SND1 co-immunoprecipitation versus IgG control in SARS-CoV-2-infected human A549-ACE2 cells

A549 lung adenocarcinoma cells expressing the ACE2 receptor were infected with SARS-CoV-2 and harvested 24 hours later. Endogenous SND1, an RNA-binding protein that supports viral RNA synthesis, was immunoprecipitated and its co-purifying proteins were compared with those from a non-specific IgG control using isobaric-tag quantification.

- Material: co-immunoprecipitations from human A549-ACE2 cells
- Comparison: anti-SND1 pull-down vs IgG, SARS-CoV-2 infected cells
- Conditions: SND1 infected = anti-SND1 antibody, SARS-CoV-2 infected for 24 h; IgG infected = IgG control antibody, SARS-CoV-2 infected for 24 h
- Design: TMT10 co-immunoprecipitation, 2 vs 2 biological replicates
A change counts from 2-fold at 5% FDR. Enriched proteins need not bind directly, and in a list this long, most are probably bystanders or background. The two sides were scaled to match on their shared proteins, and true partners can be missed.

Of 2550 proteins tested, 238 were enriched.

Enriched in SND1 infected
gene_name,protein_id,name,organism,fold,same_direction_in,q
DLD,P09622,"Dihydrolipoyl dehydrogenase, mitochondrial",Homo sapiens,15-fold,2/2,0.001
SERBP1,Q8NC51,SERPINE1 mRNA-binding protein 1,Homo sapiens,13-fold,2/2,0.03
DBT,P11182,"Lipoamide acyltransferase component of branched-chain alpha-keto acid dehydrogenase complex, mitochondrial",Homo sapiens,12-fold,2/2,0.001
PYGO1,Q9Y3Y4,Pygopus homolog 1,Homo sapiens,11-fold,2/2,0.006
HMGA1,P17096,High mobility group protein HMG-I/HMG-Y,Homo sapiens,11-fold,2/2,0.005
RBM8A,Q9Y5S9,RNA-binding protein 8A,Homo sapiens,10-fold,2/2,0.02
USP25,Q9UHP3,Ubiquitin carboxyl-terminal hydrolase 25,Homo sapiens,8.5-fold,2/2,0.001
SND1,Q7KZF4,Staphylococcal nuclease domain-containing protein 1,Homo sapiens,8.1-fold,2/2,0.002
N,P0DTC9,Nucleoprotein,Severe acute respiratory syndrome coronavirus 2,8-fold,2/2,0.001
DLST,P36957,"Dihydrolipoyllysine-residue succinyltransferase component of 2-oxoglutarate dehydrogenase complex, mitochondrial",Homo sapiens,7.8-fold,2/2,0.001
SIAH1,Q8IUQ4,E3 ubiquitin-protein ligase SIAH1,Homo sapiens,7.8-fold,2/2,0.002
MTDH,H0YBJ8,Protein LYRIC,Homo sapiens,7.4-fold,2/2,0.001
TRA2A,Q13595,Transformer-2 protein homolog alpha,Homo sapiens,6.9-fold,2/2,0.01
RACGAP1,Q9H0H5,Rac GTPase-activating protein 1,Homo sapiens,6.8-fold,2/2,0.002
PDHA1,P08559,"Pyruvate dehydrogenase E1 component subunit alpha, somatic form, mitochondrial",Homo sapiens,6.5-fold,2/2,0.001
RPL23A,P62750,Large ribosomal subunit protein uL23,Homo sapiens,6.2-fold,2/2,0.002
PDHX,O00330,"Pyruvate dehydrogenase protein X component, mitochondrial",Homo sapiens,6.2-fold,2/2,0.002
PDHB,P11177,"Pyruvate dehydrogenase E1 component subunit beta, mitochondrial",Homo sapiens,6.1-fold,2/2,0.001
CAMSAP2,Q08AD1,Calmodulin-regulated spectrin-associated protein 2,Homo sapiens,6-fold,2/2,0.002
HIRA,P54198,Protein HIRA,Homo sapiens,5.6-fold,2/2,0.001
PTAR1,Q7Z6K3,Protein prenyltransferase alpha subunit repeat-containing protein 1,Homo sapiens,5.6-fold,2/2,0.002
KIF23,A0A7I2V5Y5,Kinesin-like protein KIF23,Homo sapiens,5.6-fold,2/2,0.004
HNRNPR,O43390,Heterogeneous nuclear ribonucleoprotein R,Homo sapiens,5.5-fold,2/2,0.002
DLAT,P10515,"Dihydrolipoyllysine-residue acetyltransferase component of pyruvate dehydrogenase complex, mitochondrial",Homo sapiens,5.5-fold,2/2,0.001
RPS18,P62269,Small ribosomal subunit protein uS13,Homo sapiens,5.4-fold,2/2,0.02
UBAP2L,Q14157,Ubiquitin-associated protein 2-like,Homo sapiens,5.3-fold,2/2,0.002
C5orf24,Q7Z6I8,UPF0461 protein C5orf24,Homo sapiens,5.2-fold,2/2,0.002
RPS16,P62249,Small ribosomal subunit protein uS9,Homo sapiens,5.2-fold,2/2,0.002
SAFB,Q15424,Scaffold attachment factor B1,Homo sapiens,5.1-fold,2/2,0.007
XRCC6,P12956,X-ray repair cross-complementing protein 6,Homo sapiens,5.1-fold,2/2,0.008
RPS3A,P61247,Small ribosomal subunit protein eS1,Homo sapiens,5-fold,2/2,0.004
IGF2BP3,O00425,Insulin-like growth factor 2 mRNA-binding protein 3,Homo sapiens,4.9-fold,2/2,0.003
DYRK1A,A0A2R8Y6I6,Dual-specificity kinase,Homo sapiens,4.9-fold,2/2,0.002
MAFK,O60675,Transcription factor MafK,Homo sapiens,4.9-fold,2/2,0.002
ZNF106,H3BS99,Zinc finger protein 106,Homo sapiens,4.9-fold,2/2,0.003
APC,P25054,Adenomatous polyposis coli protein,Homo sapiens,4.8-fold,2/2,0.004
P0DN76,P0DN76,Splicing factor U2AF 35 kDa subunit-like protein,Homo sapiens,4.8-fold,2/2,0.03
XRCC5,P13010,X-ray repair cross-complementing protein 5,Homo sapiens,4.8-fold,2/2,0.01
HELZ,P42694,Probable helicase with zinc finger domain,Homo sapiens,4.7-fold,2/2,0.003
RBM27,Q9P2N5,RNA-binding protein 27,Homo sapiens,4.7-fold,2/2,0.004
AP1G2,O75843,AP-1 complex subunit gamma-like 2,Homo sapiens,4.6-fold,2/2,0.005
AMER1,Q5JTC6,APC membrane recruitment protein 1,Homo sapiens,4.6-fold,2/2,0.006
NFAT5,O94916,Nuclear factor of activated T-cells 5,Homo sapiens,4.5-fold,2/2,0.002
HNRNPU,Q00839,Heterogeneous nuclear ribonucleoprotein U,Homo sapiens,4.5-fold,2/2,0.007
DCUN1D5,H0YCN4,DCN1-like protein,Homo sapiens,4.4-fold,2/2,0.01
TAF15,Q92804,TATA-binding protein-associated factor 2N,Homo sapiens,4.4-fold,2/2,0.007
ARHGAP29,Q52LW3,Rho GTPase-activating protein 29,Homo sapiens,4.4-fold,2/2,0.003
PABPC1,A0A7I2YQ88,"Poly(A) binding protein, cytoplasmic 1, isoform CRA_e",Homo sapiens,4.3-fold,2/2,0.002
NCL,A0A7I2V3F3,Nucleolin,Homo sapiens,4.3-fold,2/2,0.001
MAFG,O15525,Transcription factor MafG,Homo sapiens,4.2-fold,2/2,0.002
ILF2,B4DY09,Interleukin enhancer-binding factor 2,Homo sapiens,4.2-fold,2/2,0.006
LARP1,Q6PKG0,La-related protein 1,Homo sapiens,4.2-fold,2/2,0.002
RBMX,P38159,"RNA-binding motif protein, X chromosome",Homo sapiens,4.2-fold,2/2,0.01
RPL17,A0A087WXM6,60S ribosomal protein L17,Homo sapiens,4-fold,2/2,0.006
BCL9L,Q86UU0,B-cell CLL/lymphoma 9-like protein,Homo sapiens,4-fold,2/2,0.007
PABPN1,Q86U42,Polyadenylate-binding protein 2,Homo sapiens,4-fold,2/2,0.009
LGALS3BP,Q08380,Galectin-3-binding protein,Homo sapiens,4-fold,2/2,0.002
DNTTIP1,F2Z2A4,Deoxynucleotidyltransferase terminal-interacting protein 1,Homo sapiens,4-fold,2/2,0.002
EVI5,A0A1B0GUF4,Ecotropic viral integration site 5 protein homolog,Homo sapiens,3.9-fold,2/2,0.004
OGDH,E9PDF2,"2-oxoglutarate dehydrogenase, mitochondrial",Homo sapiens,3.9-fold,2/2,0.002
NRF1,C9JP85,Nuclear respiratory factor 1,Homo sapiens,3.9-fold,2/2,0.008
OSBPL3,Q9H4L5,Oxysterol-binding protein-related protein 3,Homo sapiens,3.8-fold,2/2,0.002
CASK,A0A2U3TZN6,Peripheral plasma membrane protein CASK,Homo sapiens,3.8-fold,2/2,0.005
LUZP1,Q86V48,Leucine zipper protein 1,Homo sapiens,3.8-fold,2/2,0.01
SAFB2,Q14151,Scaffold attachment factor B2,Homo sapiens,3.8-fold,2/2,0.008
GJA1,P17302,Gap junction alpha-1 protein,Homo sapiens,3.8-fold,2/2,0.003
DLG1,A0A590UJ08,Disks large homolog 1,Homo sapiens,3.8-fold,2/2,0.006
NOP16,Q9Y3C1,Nucleolar protein 16,Homo sapiens,3.7-fold,2/2,0.003
RPS29,P62273,Small ribosomal subunit protein uS14,Homo sapiens,3.7-fold,2/2,0.03
EWSR1,A0A0D9SFL3,RNA-binding protein EWS,Homo sapiens,3.7-fold,2/2,0.04
LIN7C,G3V1D4,"Lin-7 homolog C (C. elegans), isoform CRA_b",Homo sapiens,3.6-fold,2/2,0.006
WDR37,A0A3B3IT47,WD repeat-containing protein 37,Homo sapiens,3.6-fold,2/2,0.007
KRI1,A0A494C108,Protein KRI1 homolog,Homo sapiens,3.5-fold,2/2,0.008
SLTM,Q9NWH9,SAFB-like transcription modulator,Homo sapiens,3.5-fold,2/2,0.003
CHMP2B,A0A087WW88,Charged multivesicular body protein 2b,Homo sapiens,3.5-fold,2/2,0.04
RPL27,K7ELC7,60S ribosomal protein L27,Homo sapiens,3.5-fold,2/2,0.01
MECP2,P51608,Methyl-CpG-binding protein 2,Homo sapiens,3.5-fold,2/2,0.002
AMBRA1,A0A075B6T1,Activating molecule in BECN1-regulated autophagy protein 1,Homo sapiens,3.5-fold,2/2,0.003
ABI1,A0A0A0MRT6,Abl interactor 1,Homo sapiens,3.4-fold,2/2,0.01
CEBPG,P53567,CCAAT/enhancer-binding protein gamma,Homo sapiens,3.4-fold,2/2,0.002
ASF1A,Q9Y294,Histone chaperone ASF1A,Homo sapiens,3.4-fold,2/2,0.006
CTNNB1,A0A2R8Y5A3,Catenin beta-1,Homo sapiens,3.3-fold,2/2,0.009
ASH2L,F5H8F7,Set1/Ash2 histone methyltransferase complex subunit ASH2,Homo sapiens,3.3-fold,2/2,0.002
SAP18,O00422,Histone deacetylase complex subunit SAP18,Homo sapiens,3.3-fold,2/2,0.01
G3BP2,Q9UN86,Ras GTPase-activating protein-binding protein 2,Homo sapiens,3.3-fold,2/2,0.003
HNRNPC,B2R5W2,Heterogeneous nuclear ribonucleoproteins C1/C2,Homo sapiens,3.3-fold,2/2,0.006
SAPCD2,Q86UD0,Suppressor APC domain-containing protein 2,Homo sapiens,3.3-fold,2/2,0.005
ZNF787,Q6DD87,Zinc finger protein 787,Homo sapiens,3.3-fold,2/2,0.004
TOP1,P11387,DNA topoisomerase 1,Homo sapiens,3.2-fold,2/2,0.003
PLEKHA6,A0A1B0GUN5,Pleckstrin homology domain-containing family A member 6,Homo sapiens,3.2-fold,2/2,0.002
NFATC3,H3BR83,"Nuclear factor of-activated T-cells, cytoplasmic 3",Homo sapiens,3.2-fold,2/2,0.007
FUS,H3BPE7,RNA-binding protein FUS,Homo sapiens,3.1-fold,2/2,0.007
FBL,P22087,rRNA 2'-O-methyltransferase fibrillarin,Homo sapiens,3.1-fold,2/2,0.002
CEBPB,P17676,CCAAT/enhancer-binding protein beta,Homo sapiens,3.1-fold,2/2,0.01
ZBTB1,Q9Y2K1,Zinc finger and BTB domain-containing protein 1,Homo sapiens,3.1-fold,2/2,0.008
DCAF7,P61962,DDB1- and CUL4-associated factor 7,Homo sapiens,3.1-fold,2/2,0.002
ABCF1,Q5STZ8,ATP-binding cassette sub-family F member 1,Homo sapiens,3.1-fold,2/2,0.006
AMMECR1L,Q6DCA0,AMMECR1-like protein,Homo sapiens,3.1-fold,2/2,0.004
PYGO2,Q5T171,Pygopus homolog 2,Homo sapiens,3.1-fold,2/2,0.02
RBBP5,Q15291,Retinoblastoma-binding protein 5,Homo sapiens,3-fold,2/2,0.005
DDX5,J3KTA4,DEAD box protein 5,Homo sapiens,3-fold,2/2,0.002
HNRNPUL2,Q1KMD3,Heterogeneous nuclear ribonucleoprotein U-like protein 2,Homo sapiens,3-fold,2/2,0.006
RPL19,A0A7I2YQG2,60S ribosomal protein L19,Homo sapiens,3-fold,2/2,0.005
RNF169,Q8NCN4,E3 ubiquitin-protein ligase RNF169,Homo sapiens,3-fold,2/2,0.005
MTA3,E7EQY4,Metastasis-associated protein MTA3,Homo sapiens,3-fold,2/2,0.006
SNRNP70,P08621,U1 small nuclear ribonucleoprotein 70 kDa,Homo sapiens,3-fold,2/2,0.002
9b,P0DTD2,ORF9b protein,Severe acute respiratory syndrome coronavirus 2,3-fold,2/2,0.003
MIDEAS,A0A1C7CYX1,Mitotic deacetylase-associated SANT domain protein,Homo sapiens,2.9-fold,2/2,0.004
EIF3D,O15371,Eukaryotic translation initiation factor 3 subunit D,Homo sapiens,2.9-fold,2/2,0.006
ARID1A,O14497,AT-rich interactive domain-containing protein 1A,Homo sapiens,2.9-fold,2/2,0.002
HNRNPAB,Q99729,Heterogeneous nuclear ribonucleoprotein A/B,Homo sapiens,2.9-fold,2/2,0.008
SUPT16H,Q9Y5B9,FACT complex subunit SPT16,Homo sapiens,2.9-fold,2/2,0.02
ZC3H14,Q6PJT7,Zinc finger CCCH domain-containing protein 14,Homo sapiens,2.8-fold,2/2,0.002
ZC3H18,E7ERS3,Zinc finger CCCH domain-containing protein 18,Homo sapiens,2.8-fold,2/2,0.002
UBN1,Q9NPG3,Ubinuclein-1,Homo sapiens,2.8-fold,2/2,0.002
PDE4B,Q07343,"3',5'-cyclic-AMP phosphodiesterase 4B",Homo sapiens,2.8-fold,2/2,0.006
L1RE1,Q9UN81,LINE-1 retrotransposable element ORF1 protein,Homo sapiens,2.8-fold,2/2,0.009
NFIC,A0A286YEX4,Nuclear factor 1,Homo sapiens,2.8-fold,2/2,0.007
SEPTIN9,Q9UHD8,Septin-9,Homo sapiens,2.8-fold,2/2,0.006
MPHOSPH10,O00566,U3 small nucleolar ribonucleoprotein protein MPP10,Homo sapiens,2.8-fold,2/2,0.005
RPS17,A0A075B716,40S ribosomal protein S17,Homo sapiens,2.7-fold,2/2,0.002
PSIP1,O75475,PC4 and SFRS1-interacting protein,Homo sapiens,2.7-fold,2/2,0.007
FAM53C,Q9NYF3,Protein FAM53C,Homo sapiens,2.7-fold,2/2,0.02
HDAC1,Q13547,Histone deacetylase 1,Homo sapiens,2.7-fold,2/2,0.005
H3BTX0,H3BTX0,PAXIP1-associated glutamate-rich protein 1,Homo sapiens,2.7-fold,2/2,0.006
RPS27A,P62979,Ubiquitin-ribosomal protein eS31 fusion protein,Homo sapiens,2.7-fold,2/2,0.008
RPLP2,P05387,Large ribosomal subunit protein P2,Homo sapiens,2.7-fold,2/2,0.002
MLYCD,O95822,"Malonyl-CoA decarboxylase, mitochondrial",Homo sapiens,2.7-fold,2/2,0.01
GJC1,P36383,Gap junction gamma-1 protein,Homo sapiens,2.7-fold,2/2,0.01
KNOP1,Q1ED39,Lysine-rich nucleolar protein 1,Homo sapiens,2.6-fold,2/2,0.006
LYAR,Q9NX58,Cell growth-regulating nucleolar protein,Homo sapiens,2.6-fold,2/2,0.005
ASCC1,A0A5F9ZH79,Activating signal cointegrator 1 complex subunit 1,Homo sapiens,2.6-fold,2/2,0.003
RALY,Q9UKM9,RNA-binding protein Raly,Homo sapiens,2.6-fold,2/2,0.01
RPS14,A0A2R8Y811,40S ribosomal protein S14,Homo sapiens,2.6-fold,2/2,0.003
RPL35A,P18077,Large ribosomal subunit protein eL33,Homo sapiens,2.6-fold,2/2,0.002
U2AF2,P26368,Splicing factor U2AF 65 kDa subunit,Homo sapiens,2.6-fold,2/2,0.003
RPL27A,P46776,Large ribosomal subunit protein uL15,Homo sapiens,2.6-fold,2/2,0.004
FEN1,P39748,Flap endonuclease 1,Homo sapiens,2.6-fold,2/2,0.005
NADK,O95544,NAD kinase,Homo sapiens,2.6-fold,2/2,0.01
SRSF1,J3KTL2,Serine/arginine-rich splicing factor 1,Homo sapiens,2.5-fold,2/2,0.003
ILF3,Q12906,Interleukin enhancer-binding factor 3,Homo sapiens,2.5-fold,2/2,0.009
SRP72,O76094,Signal recognition particle subunit SRP72,Homo sapiens,2.5-fold,2/2,0.004
ERH,P84090,Enhancer of rudimentary homolog,Homo sapiens,2.5-fold,2/2,0.03
RPS4X,P62701,"Small ribosomal subunit protein eS4, X isoform",Homo sapiens,2.5-fold,2/2,0.006
STT3B,Q8TCJ2,Dolichyl-diphosphooligosaccharide--protein glycosyltransferase subunit STT3B,Homo sapiens,2.5-fold,2/2,0.002
RPL4,P36578,Large ribosomal subunit protein uL4,Homo sapiens,2.5-fold,2/2,0.006
RRBP1,Q9P2E9,Ribosome-binding protein 1,Homo sapiens,2.5-fold,2/2,0.004
CDCA2,E9PEI0,Cell division cycle-associated protein 2,Homo sapiens,2.5-fold,2/2,0.02
RPL23,P62829,Large ribosomal subunit protein uL14,Homo sapiens,2.5-fold,2/2,0.01
C7orf50,C9JQV0,Cholesin,Homo sapiens,2.5-fold,2/2,0.004
ZBTB7A,O95365,Zinc finger and BTB domain-containing protein 7A,Homo sapiens,2.5-fold,2/2,0.01
CABIN1,A0A087WWW8,Calcineurin-binding protein cabin-1,Homo sapiens,2.5-fold,2/2,0.004
RPS8,P62241,Small ribosomal subunit protein eS8,Homo sapiens,2.5-fold,2/2,0.008
RRP8,O43159,Ribosomal RNA-processing protein 8,Homo sapiens,2.5-fold,2/2,0.008
NCOA5,Q9HCD5,Nuclear receptor coactivator 5,Homo sapiens,2.4-fold,2/2,0.004
NHP2,Q9NX24,H/ACA ribonucleoprotein complex subunit 2,Homo sapiens,2.4-fold,2/2,0.004
RPS2,P15880,Small ribosomal subunit protein uS5,Homo sapiens,2.4-fold,2/2,0.01
EIF3A,Q14152,Eukaryotic translation initiation factor 3 subunit A,Homo sapiens,2.4-fold,2/2,0.007
HNRNPL,A0A3B3ITJ4,Heterogeneous nuclear ribonucleoprotein L,Homo sapiens,2.4-fold,2/2,0.003
HNRNPA2B1,P22626,Heterogeneous nuclear ribonucleoproteins A2/B1,Homo sapiens,2.4-fold,2/2,0.005
HNRNPUL1,Q9BUJ2,Heterogeneous nuclear ribonucleoprotein U-like protein 1,Homo sapiens,2.4-fold,2/2,0.003
SSRP1,Q08945,FACT complex subunit SSRP1,Homo sapiens,2.4-fold,2/2,0.02
HIVEP2,P31629,Transcription factor HIVEP2,Homo sapiens,2.4-fold,2/2,0.008
TFAP2C,Q92754,Transcription factor AP-2 gamma,Homo sapiens,2.4-fold,2/2,0.03
RRP1B,Q14684,Ribosomal RNA processing protein 1 homolog B,Homo sapiens,2.4-fold,2/2,0.003
ELP4,A0A1X7SBS0,Elongator complex protein 4,Homo sapiens,2.4-fold,2/2,0.007
SNRPD2,P62316,Small nuclear ribonucleoprotein Sm D2,Homo sapiens,2.4-fold,2/2,0.02
TOP2A,P11388,DNA topoisomerase 2-alpha,Homo sapiens,2.4-fold,2/2,0.003
NOP2,P46087,28S rRNA (cytosine(4447)-C(5))-methyltransferase,Homo sapiens,2.4-fold,2/2,0.006
CYFIP1,Q7L576,Cytoplasmic FMR1-interacting protein 1,Homo sapiens,2.3-fold,2/2,0.02
NDUFA12,Q9UI09,NADH dehydrogenase [ubiquinone] 1 alpha subcomplex subunit 12,Homo sapiens,2.3-fold,2/2,0.004
MAN2A1,Q16706,Alpha-mannosidase 2,Homo sapiens,2.3-fold,2/2,0.008
GNL3L,A0A6I8PL80,Guanine nucleotide-binding protein-like 3-like protein,Homo sapiens,2.3-fold,2/2,0.009
MAGOH,P61326,Protein mago nashi homolog,Homo sapiens,2.3-fold,2/2,0.01
KDM6A,A0A087X0R0,Lysine-specific demethylase 6A,Homo sapiens,2.3-fold,2/2,0.004
RREB1,Q92766,Ras-responsive element-binding protein 1,Homo sapiens,2.3-fold,2/2,0.02
H4C1,P62805,Histone H4,Homo sapiens,2.3-fold,2/2,0.04
PRPF40A,O75400,Pre-mRNA-processing factor 40 homolog A,Homo sapiens,2.3-fold,2/2,0.008
RPL30,P62888,Large ribosomal subunit protein eL30,Homo sapiens,2.3-fold,2/2,0.004
MKI67,P46013,Proliferation marker protein Ki-67,Homo sapiens,2.3-fold,2/2,0.008
NOP58,Q9Y2X3,Nucleolar protein 58,Homo sapiens,2.3-fold,2/2,0.02
DHX15,O43143,ATP-dependent RNA helicase DHX15,Homo sapiens,2.3-fold,2/2,0.005
SRSF5,Q13243,Serine/arginine-rich splicing factor 5,Homo sapiens,2.3-fold,2/2,0.02
ASCC3,Q8N3C0,Activating signal cointegrator 1 complex subunit 3,Homo sapiens,2.3-fold,2/2,0.006
CEBPD,P49716,CCAAT/enhancer-binding protein delta,Homo sapiens,2.3-fold,2/2,0.01
ZFHX3,Q15911,Zinc finger homeobox protein 3,Homo sapiens,2.3-fold,2/2,0.005
ZBTB2,Q8N680,Zinc finger and BTB domain-containing protein 2,Homo sapiens,2.3-fold,2/2,0.04
PNISR,Q8TF01,Arginine/serine-rich protein PNISR,Homo sapiens,2.3-fold,2/2,0.007
GLYR1,Q49A26,Cytokine-like nuclear factor N-PAC,Homo sapiens,2.3-fold,2/2,0.004
CENPC,Q03188,Centromere protein C,Homo sapiens,2.3-fold,2/2,0.02
SYNCRIP,O60506,Heterogeneous nuclear ribonucleoprotein Q,Homo sapiens,2.3-fold,2/2,0.007
EIF3I,A0A7I2V3U3,Eukaryotic translation initiation factor 3 subunit I,Homo sapiens,2.3-fold,2/2,0.008
VRK3,M0QYA8,Inactive serine/threonine-protein kinase VRK3,Homo sapiens,2.3-fold,2/2,0.02
RPL28,H0YKD8,60S ribosomal protein L28,Homo sapiens,2.3-fold,2/2,0.02
Q9UF83,Q9UF83,Uncharacterized protein DKFZp434B061,Homo sapiens,2.2-fold,2/2,0.007
HSPA4,P34932,Heat shock 70 kDa protein 4,Homo sapiens,2.2-fold,2/2,0.03
SRSF2,J3KP15,Serine/arginine-rich splicing factor 2,Homo sapiens,2.2-fold,2/2,0.004
RPL9,A0A2R8Y5Y7,60S ribosomal protein L9,Homo sapiens,2.2-fold,2/2,0.005
MBD1,A0A0A0MS90,Methyl-CpG-binding domain protein 1,Homo sapiens,2.2-fold,2/2,0.03
TCF20,Q9UGU0,Transcription factor 20,Homo sapiens,2.2-fold,2/2,0.009
DDX24,G3V529,RNA helicase,Homo sapiens,2.2-fold,2/2,0.02
NCKAP5,A0A0A0MS79,Nck-associated protein 5,Homo sapiens,2.2-fold,2/2,0.03
RPS20,P60866,Small ribosomal subunit protein uS10,Homo sapiens,2.2-fold,2/2,0.004
KGD4,P82909,Alpha-ketoglutarate dehydrogenase component 4,Homo sapiens,2.1-fold,2/2,0.01
FAM98A,E9PH82,Protein FAM98A,Homo sapiens,2.1-fold,2/2,0.05
NSA2,A0A0A0MQZ6,Ribosome biogenesis protein NSA2 homolog,Homo sapiens,2.1-fold,2/2,0.009
RPL13A,P40429,Large ribosomal subunit protein uL13,Homo sapiens,2.1-fold,2/2,0.02
DDX21,Q9NR30,Nucleolar RNA helicase 2,Homo sapiens,2.1-fold,2/2,0.007
ZNF148,Q9UQR1,Zinc finger protein 148,Homo sapiens,2.1-fold,2/2,0.01
KPNA2,A0A7I2V351,Importin subunit alpha-1,Homo sapiens,2.1-fold,2/2,0.008
EIF3CL,B5ME19,Eukaryotic translation initiation factor 3 subunit C-like protein,Homo sapiens,2.1-fold,2/2,0.02
RPL14,E7EPB3,60S ribosomal protein L14,Homo sapiens,2.1-fold,2/2,0.004
AP4E1,H0YK95,AP-4 complex subunit epsilon-1,Homo sapiens,2.1-fold,2/2,0.01
CASC3,O15234,Protein CASC3,Homo sapiens,2.1-fold,2/2,0.04
HDAC2,Q92769,Histone deacetylase 2,Homo sapiens,2.1-fold,2/2,0.006
CCDC47,Q96A33,PAT complex subunit CCDC47,Homo sapiens,2.1-fold,2/2,0.007
EIF5B,A0A087WUT6,Eukaryotic translation initiation factor 5B,Homo sapiens,2.1-fold,2/2,0.005
UTP11,Q9Y3A2,Probable U3 small nucleolar RNA-associated protein 11,Homo sapiens,2.1-fold,2/2,0.01
RPS6,P62753,Small ribosomal subunit protein eS6,Homo sapiens,2.1-fold,2/2,0.008
RPS11,P62280,Small ribosomal subunit protein uS17,Homo sapiens,2.1-fold,2/2,0.007
NOP56,O00567,Nucleolar protein 56,Homo sapiens,2.1-fold,2/2,0.006
CCDC137,I3L0U5,Coiled-coil domain-containing protein 137,Homo sapiens,2.1-fold,2/2,0.008
THRAP3,Q9Y2W1,Thyroid hormone receptor-associated protein 3,Homo sapiens,2.1-fold,2/2,0.009
CDC20,Q12834,Cell division cycle protein 20 homolog,Homo sapiens,2.1-fold,2/2,0.02
MKRN2,A0A7I2V5D2,Probable E3 ubiquitin-protein ligase makorin-2,Homo sapiens,2.1-fold,2/2,0.05
RPL3,P39023,Large ribosomal subunit protein uL3,Homo sapiens,2-fold,2/2,0.01
PAK1IP1,Q9NWT1,p21-activated protein kinase-interacting protein 1,Homo sapiens,2-fold,2/2,0.009
RPS9,P46781,Small ribosomal subunit protein uS4,Homo sapiens,2-fold,2/2,0.03
SMARCA2,P51531,SWI/SNF-related matrix-associated actin-dependent regulator of chromatin subfamily A member 2,Homo sapiens,2-fold,2/2,0.01
ASCC2,Q9H1I8,Activating signal cointegrator 1 complex subunit 2,Homo sapiens,2-fold,2/2,0.008
FGD6,Q6ZV73,"FYVE, RhoGEF and PH domain-containing protein 6",Homo sapiens,2-fold,2/2,0.01
RPL7,P18124,Large ribosomal subunit protein uL30,Homo sapiens,2-fold,2/2,0.005
NCKAP1,Q9Y2A7,Nck-associated protein 1,Homo sapiens,2-fold,2/2,0.008
SMARCD2,B9EGA3,SMARCD2 protein,Homo sapiens,2-fold,2/2,0.007
GNL3,Q9BVP2,Guanine nucleotide-binding protein-like 3,Homo sapiens,2-fold,2/2,0.007
PES1,B5MCF9,Pescadillo homolog,Homo sapiens,2-fold,2/2,0.006
OGT,O15294,UDP-N-acetylglucosamine--peptide N-acetylglucosaminyltransferase 110 kDa subunit,Homo sapiens,2-fold,2/2,0.02
FOSL2,C9JCN8,Fos-related antigen 2,Homo sapiens,2-fold,2/2,0.005

The viral nucleoprotein N co-purifies with SND1 alongside metadherin (MTDH) and host RNA-binding proteins such as SERBP1, RBM8A, HNRNPR and RBMX. Subunits of the pyruvate and 2-oxo acid dehydrogenase complexes are also enriched, which may reflect background binding rather than a functional partnership.